**Saccharomyces cerevisiae KRE29 (DNA repair protein KRE29) [P40026]**

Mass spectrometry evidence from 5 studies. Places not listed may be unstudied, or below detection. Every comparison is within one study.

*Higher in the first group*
Saccharomyces cerevisiae cells | 2 h recovery vs YPE growth, wild type | 1.6x (n=3)

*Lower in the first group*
Saccharomyces cerevisiae chemostat cultures at dilution rate 0.2 per hour | nitrogen limitation (C/N 50) vs carbon limitation | 1.7x (n=2)
clarified lysate of Saccharomyces cerevisiae BY4742 cells from log-phase culture | desiccated and rehydrated soluble fraction vs total lysate | 2.4x (n=3)

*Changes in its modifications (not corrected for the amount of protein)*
S81 phosphorylation (P40026): Saccharomyces cerevisiae cells grown in SD medium | 8 days of starvation vs exponential growth, both untreated | 1.8x lower (n=3)
T111 phosphorylation (P40026): Saccharomyces cerevisiae cells grown in synthetic dextrose complete medium | rapamycin for 1 h vs untreated, in npr1 deletion cells | 1.6x lower (n=3)